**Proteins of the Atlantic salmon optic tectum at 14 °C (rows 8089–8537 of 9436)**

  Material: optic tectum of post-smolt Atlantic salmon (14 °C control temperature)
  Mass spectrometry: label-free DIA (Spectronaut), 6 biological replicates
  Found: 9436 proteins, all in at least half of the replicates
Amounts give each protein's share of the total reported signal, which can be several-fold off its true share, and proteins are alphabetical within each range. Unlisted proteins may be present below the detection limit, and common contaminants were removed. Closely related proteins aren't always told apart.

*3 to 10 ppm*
  acad11, Acyl-CoA dehydrogenase family member 11 isoform X1
  adcyap1r1, Pituitary adenylate cyclase-activating polypeptide type I receptor isoform X1
  ak4, Adenylate kinase 4, mitochondrial
  ap4b1, AP-4 complex subunit beta-1
  arhgap17, Rho GTPase-activating protein 17 isoform X1
  arid1b, AT-rich interactive domain-containing protein 1B isoform X1
  ARSB, Arylsulfatase B
  asb1, Ankyrin repeat and SOCS box protein 1
  ASC, Apoptosis-associated speck-like protein containing a CARD
  atg16l1, Autophagy-related protein 16-1 isoform X1
  bop1, Ribosome biogenesis protein BOP1
  bphl, Valacyclovir hydrolase isoform X1
  BRD7, Bromodomain-containing protein 7
  cabin1, Calcineurin-binding protein cabin-1 isoform X1
  CATB, Cathepsin B
  catip, Ciliogenesis-associated TTC17-interacting protein
  CC104, Cilia- and flagella-associated protein 36
  ccd82, Coiled-coil domain-containing protein 82 isoform X1
  CD027, C4orf27 homolog
  CHUR, Protein Churchill
  cntn5, Contactin-5
  COMD6, COMM domain-containing protein 6
  CRK, Adapter molecule crk
  CRLF3, Cytokine receptor-like factor 3
  cspg4, Chondroitin sulfate proteoglycan 4
  cssa04h17orf85, Nuclear cap-binding protein subunit 3
  cssa10h19orf25, UPF0449 protein C19orf25 homolog
  cssa10h7orf43, Uncharacterized protein C7orf43 homolog
  cssa24h9orf64, Queuosine salvage protein
  cssa25h3orf38, Uncharacterized protein C3orf38 homolog isoform X1
  cwf19l1, CWF19-like protein 1
  DERP6, Elongator complex protein 5
  DJC17, DnaJ homolog subfamily C member 17
  dlgap2, Disks large-associated protein 2 isoform X1
  dock5, Dedicator of cytokinesis protein 5 isoform X1
  eif4e1a, Eukaryotic translation initiation factor 4E-1A
  eif4e3, Eukaryotic translation initiation factor 4E type 3
  elac1, Zinc phosphodiesterase ELAC protein 1
  elp2, Elongator complex protein 2
  elp3, Elongator complex protein 3
  enpp5, Ectonucleotide pyrophosphatase/phosphodiesterase family member 5 isoform X1
  ERG19, Diphosphomevalonate decarboxylase
  exosc3, Ribosomal RNA-processing protein 40
  F110B, Protein FAM110B
  fam65b, Protein FAM65B isoform X1
  FBW1B, F-box/WD repeat-containing protein 11
  fbx9, F-box only protein
  FEZ1, Fasciculation and elongation protein zeta-1
  fxyd9b, FXYD domain-containing ion transport regulator
  GCF, GC-rich sequence DNA-binding factor
  gdap2, Ganglioside-induced differentiation-associated protein 2 isoform X1
  gors2, Golgi reassembly-stacking protein 2 isoform X1
  guk1, guanylate kinase
  hdac10, Histone deacetylase 10 isoform X1
  heatr1, HEAT repeat-containing protein 1
  ift122, Intraflagellar transport protein 122 homolog isoform X2
  inadl, InaD-like protein isoform X1
  larp7, La-related protein 7
  lig3, DNA ligase
  LOC100136446, C type lectin receptor A
  LOC100136563, Protein AMBP
  LOC100136587, Mx3 protein
  LOC100195238, RNA-binding protein 7 isoform X1
  LOC100195767, Protein kinase C-binding protein 1 isoform X1
  LOC100196094, dipeptidyl-peptidase I
  LOC100196527, SH2 domain-containing adapter protein D
  LOC100196653, Testis enhanced gene transcript (BAX inhibitor 1) isoform X1
  LOC100196824, Inositol 1,4,5-trisphosphate receptor
  LOC100380679, Calcineurin subunit B type 1
  LOC100380707, ubiquitinyl hydrolase 1
  LOC100380711, Heat shock 70 kDa protein 14
  LOC100380712, Signal recognition particle receptor subunit alpha
  LOC100380858, RCR-type E3 ubiquitin transferase
  LOC101448032, Alpha-mannosidase
  LOC101448046, Serine protease-like protein
  LOC106560365, Desmoplakin-like isoform X1
  LOC106560764, Diacylglycerol kinase
  LOC106560906, E3 ubiquitin-protein ligase
  LOC106561101, Aggrecan core protein-like isoform X1
  LOC106561219, Calumenin-B-like
  LOC106561389, UPF0606 protein KIAA1549-like isoform X1
  LOC106561887, Protein FAM184A-like isoform X1
  LOC106561903, Transporter
  LOC106561976, GTP-binding protein RAD-like
  LOC106562103, RNA polymerase-associated protein CTR9 homolog
  LOC106562233, Transcriptional repressor CTCF-like isoform X1
  LOC106562322, Cleavage and polyadenylation specificity factor subunit 7-like isoform X1
  LOC106562416, 72 kDa type IV collagenase-like
  LOC106562522, Inositol hexakisphosphate and diphosphoinositol-pentakisphosphate kinase
  LOC106562526, Lactadherin-like isoform X1
  LOC106563020, TNF receptor-associated factor
  LOC106563142, Small glutamine-rich tetratricopeptide repeat-containing protein beta-like isoform X1
  LOC106563154, tRNA pseudouridine synthase A, mitochondrial-like isoform X1
  LOC106563185, Oxysterol-binding protein
  LOC106563260, Nuclear pore complex protein Nup214-like isoform X1
  LOC106563509, 28S ribosomal protein S12, mitochondrial-like isoform X1
  LOC106563613, U3 small nucleolar RNA-associated protein 14 homolog A-like
  LOC106563907, Microtubule-associated tumor suppressor candidate 2 homolog
  LOC106564111, Phosphodiesterase
  LOC106564747, WAS/WASL-interacting protein family member 2-like
  LOC106564786, Atlastin-2-like isoform X1
  LOC106564885, Beta-2-glycoprotein 1
  LOC106564896, E3 ubiquitin/ISG15 ligase TRIM25-like isoform X1
  LOC106565131, SUZ domain-containing protein 1
  LOC106565133, Msx2-interacting protein-like isoform X1
  LOC106565280, E3 ubiquitin-protein ligase
  LOC106565398, TBC1 domain family member 20-like
  LOC106565448, Cyclin-dependent kinase 4-like
  LOC106565453, LIM domain and actin-binding protein 1-like isoform X1
  LOC106565592, Disco-interacting protein 2 homolog B-A-like isoform X1
  LOC106565713, SLIT-ROBO Rho GTPase-activating protein 2-like isoform X1
  LOC106565731, Serine/threonine-protein phosphatase 4 regulatory subunit 2-B-like isoform X1
  LOC106565740, G-protein-signaling modulator 1-like isoform X1
  LOC106565858, Calcium/calmodulin-dependent protein kinase type 1-like isoform X1
  LOC106566338, Deoxyribonuclease
  LOC106566349, FYVE, RhoGEF and PH domain-containing protein 1-like
  LOC106566460, Ubiquitin carboxyl-terminal hydrolase 19-like isoform X1
  LOC106566538, Cyclin-dependent kinase 16-like
  LOC106566592, YTH domain-containing family protein
  LOC106566622, Cysteine-rich with EGF-like domain protein 1
  LOC106566903, V-set and transmembrane domain-containing protein 2-like protein
  LOC106566971, Far upstream element-binding protein 3-like isoform X1
  LOC106567004, Signal transducer and activator of transcription
  LOC106567438, Ubiquitin-like domain-containing CTD phosphatase 1
  LOC106567637, Hypoxia up-regulated protein 1-like isoform X1
  LOC106567669, Protein-serine/threonine kinase
  LOC106567676, Nuclear pore complex protein Nup88-like
  LOC106567800, Teneurin-1-like isoform X1
  LOC106567846, THO complex subunit 2
  LOC106567863, Ribonucleoside-diphosphate reductase
  LOC106567978, Cytospin-B-like isoform X1
  LOC106568091, ubiquitinyl hydrolase 1
  LOC106568118, Protocadherin gamma-B7-like
  LOC106568376, Rab GTPase-activating protein 1-like isoform X1
  LOC106569128, DNA replication licensing factor MCM4
  LOC106569175, Proteasome subunit alpha type
  LOC106569317, RING-type E3 ubiquitin transferase
  LOC106569542, Spindlin-W-like
  LOC106569577, Phosphatidylinositol-4,5-bisphosphate 4-phosphatase
  LOC106569596, NAD(+) kinase
  LOC106569683, Mitochondrial coenzyme A transporter SLC25A42
  LOC106569978, [tau protein] kinase
  LOC106570032, Palmitoyl-protein thioesterase 1-like
  LOC106570147, Protein PRRC2A-like
  LOC106570231, Biogenesis of lysosome-related organelles complex 1 subunit 4-like
  LOC106570418, Protein tyrosine phosphatase type IVA 3
  LOC106570655, Alpha-1,3-mannosyl-glycoprotein 2-beta-N-acetylglucosaminyltransferase
  LOC106570898, BMP-2-inducible protein kinase-like isoform X1
  LOC106571109, Cholesterol 24-hydroxylase-like isoform X1
  LOC106571265, Crooked neck-like protein 1
  LOC106571302, Nucleoporin Nup43-like
  LOC106571326, NADH dehydrogenase [ubiquinone] 1 alpha subcomplex assembly factor 4
  LOC106571353, protein-tyrosine-phosphatase
  LOC106571401, E3 ubiquitin-protein ligase TRIM9-like isoform X1
  LOC106571569, Transcriptional repressor protein YY1-like isoform X1
  LOC106571929, Opioid growth factor receptor-like
  LOC106571953, Mitogen-activated protein kinase kinase kinase 12
  LOC106571964, Charged multivesicular body protein 4c-like
  LOC106572098, Uncharacterized protein si:dkey-32e6.3 isoform X1
  LOC106572589, Phosphatidylinositol 5-phosphate 4-kinase type-2 gamma-like
  LOC106572662, Low-density lipoprotein receptor-related protein 1-like
  LOC106572778, Polypyrimidine tract-binding protein 3-like
  LOC106572836, SRSF protein kinase 1-like isoform X1
  LOC106573036, Tyrosine-protein phosphatase non-receptor type 9-like
  LOC106573211, F-box/LRR-repeat protein 14-like
  LOC106573238, Metallophosphoesterase MPPED2-like
  LOC106573298, Synembryn
  LOC106573403, SH3 and multiple ankyrin repeat domains protein 3-like isoform X1
  LOC106573555, Ran-binding protein 3-like isoform X1
  LOC106573628, Tyrosine-protein kinase receptor
  LOC106574153, protein-tyrosine-phosphatase
  LOC106574204, Complement C1r-A subcomponent-like isoform X1
  LOC106574719, Paraspeckle component 1
  LOC106574783, Leucine-rich repeat flightless-interacting protein 2-like isoform X1
  LOC106574811, E3 ubiquitin-protein ligase HECW2-like
  LOC106575263, Inactive dipeptidyl peptidase 10-like isoform X1
  LOC106575778, glycerol kinase
  LOC106575954, Transcription intermediary factor 1-alpha-like isoform X1
  LOC106575993, TBC1 domain family member 22B-like isoform X1
  LOC106576166, Importin-8-like isoform X1
  LOC106576796, Cytoplasmic polyadenylation element-binding protein 3-like isoform X1
  LOC106576862, Prominin-1-A-like
  LOC106577002, cGMP-dependent protein kinase
  LOC106577007, Multiple inositol polyphosphate phosphatase 1
  LOC106577144, Ankyrin-3-like isoform X1
  LOC106577213, Testican-2-like isoform X1
  LOC106577355, Transcription factor COE3-like
  LOC106577619, Protein transport protein Sec24D-like
  LOC106577792, 39S ribosomal protein L52, mitochondrial
  LOC106577859, Ras and Rab interactor 2-like isoform X1
  LOC106577925, Phosphatidylinositol-3,5-bisphosphate 3-phosphatase
  LOC106578272, SH3 and multiple ankyrin repeat domains protein 1-like
  LOC106578586, Cytochrome b5-like
  LOC106578867, WD repeat domain phosphoinositide-interacting protein 3-like
  LOC106578893, Transmembrane protein 94 isoform X1
  LOC106579118, Plexin domain-containing protein 1-like isoform X1
  LOC106579221, Uncharacterized protein zgc:112496
  LOC106579398, Double C2-like domain-containing protein alpha isoform X1
  LOC106579509, Wiskott-Aldrich syndrome protein family member
  LOC106579513, Cyclin-dependent kinase 8
  LOC106579593, Apoptosis regulator Bcl-2-like
  LOC106579798, Potassium channel subfamily T member 1-like
  LOC106580092, Tyrosine-protein kinase receptor
  LOC106580339, Protein disulfide-isomerase
  LOC106580530, non-specific serine/threonine protein kinase
  LOC106580609, Eukaryotic translation initiation factor 4 gamma 1-like
  LOC106580628, Niban-like protein 1 isoform X1
  LOC106580634, Arf-GAP with coiled-coil, ANK repeat and PH domain-containing protein
  LOC106580659, Ras-related protein Rab-11A-like
  LOC106580766, Transcription elongation factor SPT5
  LOC106580798, ARF GTPase-activating protein GIT1-like isoform X1
  LOC106580802, Cylicin-1-like isoform X1
  LOC106580907, A-kinase anchor protein SPHKAP-like isoform X1
  LOC106581003, Tripartite motif-containing protein 3-like isoform X1
  LOC106581036, Carboxypeptidase D-like isoform X1
  LOC106581057, Coiled-coil-helix-coiled-coil-helix domain-containing protein 2-like
  LOC106581183, Autophagy protein 5
  LOC106581194, 5'-nucleotidase
  LOC106581235, Dehydrogenase/reductase SDR family member 13-like isoform X2
  LOC106581278, Serpin H1-like
  LOC106581405, Arf-GAP with Rho-GAP domain, ANK repeat and PH domain-containing protein 1-like
  LOC106581560, Fibronectin type-III domain-containing protein 3A-like
  LOC106581656, Uncharacterized protein isoform X1
  LOC106581859, Integrin beta
  LOC106581913, RING-type E3 ubiquitin transferase
  LOC106582227, A-kinase anchor protein 17A-like
  LOC106582230, Arylsulfatase D-like isoform X1
  LOC106582250, CCR4-NOT transcription complex subunit 11
  LOC106582637, non-specific serine/threonine protein kinase
  LOC106582936, Inter-alpha-trypsin inhibitor heavy chain H3-like isoform X1
  LOC106583186, Metabotropic glutamate receptor 3
  LOC106583209, Selenocysteine-specific elongation factor-like isoform X1
  LOC106583355, Peroxisomal targeting signal 1 receptor-like isoform X1
  LOC106583446, Protein bicaudal D homolog 2-like isoform X1
  LOC106583460, Twinfilin-2-like isoform X1
  LOC106583492, Transmembrane protein 263-like isoform X1
  LOC106583647, Ral GTPase-activating protein subunit beta-like isoform X1
  LOC106583906, Serine/arginine repetitive matrix protein 2-like isoform X1
  LOC106584012, Phosphatidylinositol 3-kinase regulatory subunit gamma isoform X1
  LOC106584146, BMP/retinoic acid-inducible neural-specific protein 3-like
  LOC106584179, Protein SZT2-like isoform X1
  LOC106584306, Neuroligin-1-like isoform X1
  LOC106584534, Golgi apparatus protein 1
  LOC106584632, Nucleobindin-2-like
  LOC106584850, DnaJ homolog subfamily A member 4-like
  LOC106585049, Septin-2-like
  LOC106585112, Erlin-2-like isoform X1
  LOC106585471, Anaphase-promoting complex subunit 7-like
  LOC106586120, Histone deacetylase
  LOC106586213, Lupus La protein homolog B-like
  LOC106586268, UDP-glucose:glycoprotein glucosyltransferase 2-like isoform X1
  LOC106586375, Serine/threonine-protein phosphatase 6 regulatory ankyrin repeat subunit B-like isoform X1
  LOC106586627, Vang-like protein
  LOC106586687, Amyloid-beta A4 protein
  LOC106586689, GA-binding protein alpha chain-like
  LOC106586904, FTS and Hook-interacting protein homolog
  LOC106587400, Lysozyme G-like
  LOC106588245, Chromosomal protein D1-like
  LOC106588433, Inhibitor of growth protein
  LOC106588491, Prolyl endopeptidase
  LOC106588568, Lanosterol 14-alpha demethylase isoform X1
  LOC106588626, Phosphatase and actin regulator 4
  LOC106588705, Uncharacterized protein LOC106588705
  LOC106588772, Wiskott-Aldrich syndrome protein family member
  LOC106588779, Trafficking kinesin-binding protein 1-like
  LOC106588893, Tubulointerstitial nephritis antigen-like
  LOC106588909, Nuclear pore complex protein Nup153-like isoform X1
  LOC106588927, Cytoplasmic dynein 1 intermediate chain 1-like
  LOC106588960, Gamma-aminobutyric acid type B receptor subunit 2-like
  LOC106589071, Myosin-11-like isoform X1
  LOC106589106, Disks large-associated protein 3-like
  LOC106589205, Delphilin-like
  LOC106589505, Uncharacterized protein LOC106589505 isoform X1
  LOC106589650, PHD finger protein 10
  LOC106590126, GTPase IMAP family member 4-like
  LOC106590417, RanBP-type and C3HC4-type zinc finger-containing protein 1
  LOC106591225, 2-aminoethanethiol dioxygenase-like
  LOC106591640, 28S ribosomal protein S29, mitochondrial-like
  LOC106591916, SH3 and multiple ankyrin repeat domains protein 3-like
  LOC106592210, WW domain-binding protein 4-like
  LOC106592749, Ensconsin-like
  LOC106592921, Uncharacterized protein LOC106592921
  LOC106593169, Neuroblastoma-amplified sequence-like
  LOC106594571, Epidermal growth factor receptor kinase substrate 8-like
  LOC106594589, Metallophosphoesterase MPPED2-like
  LOC106594732, Protein sidekick-1-like
  LOC106595029, NACHT, LRR and PYD domains-containing protein 1-like
  LOC106595184, Trichohyalin-like
  LOC106595300, Sorting nexin-4-like isoform X1
  LOC106595452, Mitotic spindle assembly checkpoint protein MAD1-like
  LOC106595750, Beta-1-syntrophin-like
  LOC106595884, WD repeat and FYVE domain-containing protein 3-like
  LOC106596339, Pyridoxal-dependent decarboxylase domain-containing protein 1-like isoform X2
  LOC106597086, Anion exchange protein
  LOC106597751, Multidrug resistance protein 1-like
  LOC106597789, Alpha-2-macroglobulin-like
  LOC106599140, Holocytochrome c-type synthase
  LOC106599243, Testis-expressed sequence 2 protein-like
  LOC106599484, La-related protein 4B-like
  LOC106599535, PERQ amino acid-rich with GYF domain-containing protein 2-like isoform X1
  LOC106599552, CCR4-NOT transcription complex subunit 2-like
  LOC106599711, Desmoglein-2-like
  LOC106599977, SURP and G-patch domain-containing protein 1-like
  LOC106600718, THO complex subunit 6 homolog
  LOC106601025, Signal transducer and activator of transcription
  LOC106601060, KN motif and ankyrin repeat domain-containing protein 2-like
  LOC106601319, HMG box-containing protein 4-like
  LOC106601624, Protein LBH
  LOC106602020, Acyl-CoA synthetase family member 2, mitochondrial-like
  LOC106602375, WD repeat-containing protein 17-like
  LOC106602908, Stromal cell-derived factor 2-like
  LOC106603102, RNA methyltransferase
  LOC106603273, Protein AATF-like
  LOC106603289, Oligodendrocyte-myelin glycoprotein-like
  LOC106603321, Teneurin-1-like isoform X1
  LOC106603378, Cohesin subunit SA
  LOC106603495, Dehydrogenase/reductase SDR family member 11-like
  LOC106603542, 52 kDa repressor of the inhibitor of the protein kinase-like
  LOC106603551, Ubiquitin carboxyl-terminal hydrolase 25-like isoform X1
  LOC106604062, Inhibitor of apoptosis protein-like isoform X1
  LOC106604273, Rho guanine nucleotide exchange factor 9-like
  LOC106604281, Clathrin interactor 1-like
  LOC106604296, Cytoplasmic polyadenylation element-binding protein 4-like isoform X1
  LOC106604299, Long-chain-fatty-acid--CoA ligase 4-like
  LOC106604302, Cohesin subunit SA
  LOC106604387, Syntaxin-5-like
  LOC106604435, Cullin-4B-like isoform X1
  LOC106604501, Ribonuclease-like 3
  LOC106604567, TBC1 domain family member 9B-like isoform X1
  LOC106604583, Leukocyte cell-derived chemotaxin-2-like isoform X1
  LOC106604636, ATP-binding cassette sub-family A member 1-like
  LOC106605038, Ubiquinone biosynthesis O-methyltransferase, mitochondrial
  LOC106605297, Uncharacterized protein LOC106605297
  LOC106605334, guanylate cyclase
  LOC106605648, Collagen triple helix repeat-containing protein 1-like isoform X1
  LOC106605802, Regulation of nuclear pre-mRNA domain-containing protein 2-like
  LOC106606088, Trichohyalin-like isoform X1
  LOC106606261, protein-ribulosamine 3-kinase
  LOC106606301, Protein HID1-like
  LOC106606311, Charged multivesicular body protein 6-like isoform X1
  LOC106606431, Metalloproteinase inhibitor 2-like
  LOC106606533, Transportin-2
  LOC106606791, Zinc finger SWIM domain-containing protein 8-like isoform X1
  LOC106606899, TBC1 domain family member 10B-like
  LOC106607018, Acyl-coenzyme A thioesterase 6
  LOC106607220, Phosphodiesterase
  LOC106607280, 5'-nucleotidase
  LOC106607816, Clusterin
  LOC106607934, Retinol dehydrogenase 14-like
  LOC106608184, 3'(2'),5'-bisphosphate nucleotidase 1-like
  LOC106608364, Neuroblastoma-amplified sequence-like
  LOC106608433, Fibrinogen alpha chain-like
  LOC106608773, Segment polarity protein dishevelled homolog DVL-2-like
  LOC106608832, Tetratricopeptide repeat protein 5-like isoform X1
  LOC106608889, Ras and Rab interactor 2-like
  LOC106608984, Uncharacterized protein apold1b isoform X8
  LOC106608992, Purine nucleoside phosphorylase
  LOC106609438, RNA polymerase II-associated protein 3-like isoform X1
  LOC106610673, Leucine zipper protein 1-like isoform X1
  LOC106610712, ADP-dependent glucokinase-like
  LOC106610714, Kinesin-like protein KIF13B isoform X1
  LOC106610756, Rab3 GTPase-activating protein non-catalytic subunit-like isoform X1
  LOC106610887, MARCKS-related protein-like
  LOC106611125, Apolipoprotein B-100-like
  LOC106611179, Melanoma inhibitory activity protein 3-like isoform X1
  LOC106611227, Proteasome activator complex subunit 4A-like
  LOC106611248, Mitogen-activated protein kinase kinase kinase 4-like isoform X1
  LOC106611539, LIM and calponin homology domains-containing protein 1-like isoform X1
  LOC106611555, Rap guanine nucleotide exchange factor 2-like isoform X1
  LOC106611816, Testican-1-like isoform X1
  LOC106611936, C-terminal-binding protein 1-like isoform X1
  LOC106612036, Calcium uptake protein 3, mitochondrial-like isoform X1
  LOC106612090, Serine-rich adhesin for platelets-like
  LOC106612721, Biogenesis of lysosome-related organelles complex 1 subunit 3
  LOC106613492, 26S proteasome non-ATPase regulatory subunit 1
  LOC106613576, Polypyrimidine tract-binding protein 1
  LOC106613722, Tight junction protein ZO-3-like isoform X1
  LOC106613881, Leucine-rich repeat-containing protein 7-like isoform X1
  LOC106613886, Formin-binding protein 1-like isoform X1
  LOC106613947, Protein Hook homolog 1-like
  LOC106613973, Methyltransferase-like protein 13 isoform X1
  LTMD1, LETM1 domain-containing protein 1
  mcam, Cell surface glycoprotein MUC18 isoform X1
  meaf6, Chromatin modification-related protein MEAF6
  med4, Mediator of RNA polymerase II transcription subunit 4
  mgea5, Protein O-GlcNAcase
  MK03, Mitogen-activated protein kinase
  MMUM, Homocysteine S-methyltransferase
  MRE11, Double-strand break repair protein
  msh2, DNA mismatch repair protein
  ncs1, Neuronal calcium sensor 1 isoform X1
  ndc1, Nucleoporin NDC1
  ndufaf1, Complex I intermediate-associated protein 30, mitochondrial
  ndufaf2, Mimitin, mitochondrial
  nek9, Serine/threonine-protein kinase Nek9
  nfyb, Nuclear transcription factor Y subunit beta
  nhsl2, NHS-like protein 2 isoform X1
  nisch, Nischarin
  nrsn1, Neurensin-1
  nup188, Nucleoporin NUP188 homolog
  nup54, Nucleoporin p54 isoform X1
  P49946, Ferritin, heavy subunit
  P4HA2, procollagen-proline 4-dioxygenase
  papolg, polynucleotide adenylyltransferase
  parp12b, Protein mono-ADP-ribosyltransferase PARP12b
  pde4b, Phosphodiesterase
  peak1, Pseudopodium-enriched atypical kinase 1
  PGAM5, Phosphoglycerate mutase family member 5
  PGS2, Decorin
  poglut1, Protein O-glucosyltransferase 1
  PPB, Alkaline phosphatase
  ppp1r13b, Apoptosis-stimulating of p53 protein 1 isoform X1
  PRS4, 26S protease regulatory subunit 4
  PSL1, Signal peptide peptidase-like 2B
  psmb9-a, Proteasome subunit beta type-9
  PSN2, Presenilin
  qsox2, Sulfhydryl oxidase
  RAB31, Ras-related protein Rab-31
  rad50, DNA repair protein RAD50
  rapgef1, Rap guanine nucleotide exchange factor 1 isoform X1
  RAYL, GTP-binding protein RAY-like
  RENR, Renin receptor
  RL7L, 60S ribosomal protein L7-like 1
  rnf123, E3 ubiquitin-protein ligase RNF123
  rtca, RNA 3'-terminal-phosphate cyclase (ATP)
  RUVB1, RuvB-like helicase
  sdr16c5, Epidermal retinol dehydrogenase 2
  SELS, Selenoprotein S
  sepp1, Selenoprotein P
  sirt6, NAD-dependent protein deacetylase sirtuin-6 isoform X1
  spata2l, Spermatogenesis-associated protein 2-like protein
  SQSTM, Sequestosome-1
  STK16, Serine/threonine-protein kinase 16
  STX10, Syntaxin-10
  TFP11, Tuftelin-interacting protein 11
  tmem175, Endosomal/lysosomal proton channel TMEM175
  tmf1, TATA element modulatory factor isoform X1
  tp53rk, non-specific serine/threonine protein kinase
  trip4, Activating signal cointegrator 1
  ttll12, Tubulin--tyrosine ligase-like protein 12 isoform X1
  ubap2, Ubiquitin-associated protein 2 isoform X1
  VAMP3, Vesicle-associated membrane protein 3
  washc3, WASH complex subunit 3
  wdr33, Pre-mRNA 3' end processing protein WDR33 isoform X1
  wdr81, WD repeat-containing protein 81
  ythdc1, YTH domain-containing family protein
  zcchc17, Nucleolar protein of 40 kDa
  znf839, Zinc finger protein 839 isoform X1
  zranb2, Zinc finger Ran-binding domain-containing protein 2